**Peptide chain release factor eRF subunit 1 (RHTO_08138), Rhodotorula toruloides**

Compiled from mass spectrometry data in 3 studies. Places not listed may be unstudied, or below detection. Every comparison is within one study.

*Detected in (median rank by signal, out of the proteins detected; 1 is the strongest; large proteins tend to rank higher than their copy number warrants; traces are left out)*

* cultured cells [no. 770 of 2800 (3 studies, 470 to 990)]

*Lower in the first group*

* 120 h stationary phase vs 48 h exponential phase — Rhodotorula toruloides cells grown on xylose in batch bioreactors — 2x (n=3)
* 168 h late stationary phase vs 48 h exponential phase — Rhodotorula toruloides cells grown on xylose in batch bioreactors — 2x (n=3)